Polar metabolites in vehicle-treated human NALM6 leukemia cells

NALM6 is a human B-cell precursor acute lymphoblastic leukemia line. These cells were grown in standard RPMI-1640 culture with vehicle only, as the untreated reference for a copper-chelation experiment. Polar metabolites were extracted with methanol and measured by targeted HILIC LC-MS.

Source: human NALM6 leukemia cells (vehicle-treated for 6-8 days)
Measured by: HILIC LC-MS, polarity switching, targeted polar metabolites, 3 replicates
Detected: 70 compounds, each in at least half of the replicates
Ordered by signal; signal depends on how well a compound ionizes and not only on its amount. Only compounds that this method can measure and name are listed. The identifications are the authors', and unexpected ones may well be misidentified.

| rank | compound |
| --- | --- |
| 1 | Phosphocholine |
| 2 | Glutamine |
| 3 | Glycerophosphocholine |
| 4 | Glutamic acid |
| 5 | Creatine |
| 6 | Arginine |
| 7 | Proline |
| 8 | Asparagine |
| 9 | Glutathione |
| 10 | ATP |
| 11 | Citric acid |
| 12 | Isoleucine |
| 13 | Leucine |
| 14 | UTP |
| 15 | Methionine |
| 16 | S-Adenosylmethionine |
| 17 | Aspartic acid |
| 18 | NAD+ |
| 19 | UDP-GlcNAc |
| 20 | Sarcosine |
| 21 | Alanine |
| 22 | Tyrosine |
| 23 | Succinic acid |
| 24 | Fumaric acid |
| 25 | CTP |
| 26 | Serine |
| 27 | Glycine |
| 28 | Pyridoxine |
| 29 | Carnitine |
| 30 | GTP |
| 31 | 5'-Methylthioadenosine |
| 32 | Nicotinamide |
| 33 | Tryptophan |
| 34 | 3-Phosphoglyceric acid |
| 35 | Argininosuccinic acid |
| 36 | CAR 4:0 |
| 37 | Ornithine |
| 38 | Lysine |
| 39 | Glycerol 3-phosphate |
| 40 | Guanidoacetic acid |
| 41 | NADH |
| 42 | Hypotaurine |
| 43 | Fructose 1,6-bisphosphate |
| 44 | UDP |
| 45 | cis-Aconitic acid |
| 46 | PRPP |
| 47 | Phosphoenolpyruvic acid |
| 48 | GDP |
| 49 | NADPH |
| 50 | Glutathione disulfide |
| 51 | Hexose phosphate |
| 52 | N-Acetylglutamic acid |
| 53 | Phosphocreatine |
| 54 | Dihydroxyacetone phosphate |
| 55 | Cystathionine |
| 56 | Glucose 6-phosphate |
| 57 | CDP |
| 58 | Asymmetric dimethylarginine |
| 59 | Ribose 1-phosphate |
| 60 | IMP |
| 61 | N-Formylmethionine |
| 62 | Carbamoylaspartic acid |
| 63 | GMP |
| 64 | Sedoheptulose 7-phosphate |
| 65 | FAD |
| 66 | NADP+ |
| 67 | Saccharopine |
| 68 | CMP |
| 69 | AICAR |
| 70 | Dihydroorotic acid |

Glutamine, glutamate, phosphocholine and glycerophosphocholine rank near the top, alongside amino acids taken up from the medium, such as arginine and proline. Peak areas from targeted LC-MS depend on how well each compound ionizes, so ranks across different metabolites are only a rough guide to relative amounts.